Probable decarboxylase (PA2108) in Pseudomonas aeruginosa [Q9I207]

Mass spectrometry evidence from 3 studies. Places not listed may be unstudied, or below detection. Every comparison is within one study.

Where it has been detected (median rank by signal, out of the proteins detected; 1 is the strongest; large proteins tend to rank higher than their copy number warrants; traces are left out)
• cultured cells: #1500 of 3600 (2 studies, 950 to 2100)
• cultured cells (Pseudomonas aeruginosa with Pseudomonas phage phiKZ): #2200 of 3300 (1 study)

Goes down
• Pseudomonas aeruginosa cultured in LB medium to early stationary phase | oxaborole-resistant mutant 5 vs wild type | 1.9x (n=4)
• Pseudomonas aeruginosa cultured in LB medium to early stationary phase | oxaborole-resistant mutant 10 vs wild type | 2.3x (n=4)
• Pseudomonas aeruginosa cultured in LB medium to early stationary phase | oxaborole-resistant mutant 11 vs wild type | 2.2x (n=4)